arg2 Arginase in Danio rerio [Q6PH54]

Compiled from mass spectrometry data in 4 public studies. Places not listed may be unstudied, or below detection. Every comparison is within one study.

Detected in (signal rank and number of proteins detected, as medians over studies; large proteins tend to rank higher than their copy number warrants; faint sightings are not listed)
• liver  rank 1900 of 5200 (1 study)
• eye  rank 1700 of 2700 (1 study)
• larva  rank 3000 of 6000 (1 study)

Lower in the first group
• bbs1 knockout vs wild type — whole eyes of adult zebrafish — 7.6× (n=4)
• day 28 (late stationary phase) vs day 4 (early exponential phase) — zebrafish PAC2 embryonic cell line cultured cells — 3.6× (n=3)
• day 18 (early stationary phase) vs day 7 (mid-exponential phase) — zebrafish PAC2 embryonic cell line cultured cells — quantified only in day 7 (n=3)